# Pseudomonas aeruginosa Methyltranfer_dom domain-containing protein (PA5156)

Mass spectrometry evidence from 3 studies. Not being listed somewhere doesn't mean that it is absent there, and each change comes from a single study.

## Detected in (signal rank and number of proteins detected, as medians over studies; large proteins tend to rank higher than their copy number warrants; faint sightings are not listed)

cultured cells (Pseudomonas aeruginosa with Pseudomonas phage WCHPA-P1) | rank 2100 of 3400 (1 study)
cultured cells | rank 2100 of 3300 (1 study)
cultured cells (Pseudomonas aeruginosa with Pseudomonas phage phiKZ) | rank 2200 of 3300 (1 study)

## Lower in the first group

10 µM D3 vs DMSO, in Pseudomonas aeruginosa PAO1 cells: 1.8-fold (n=4)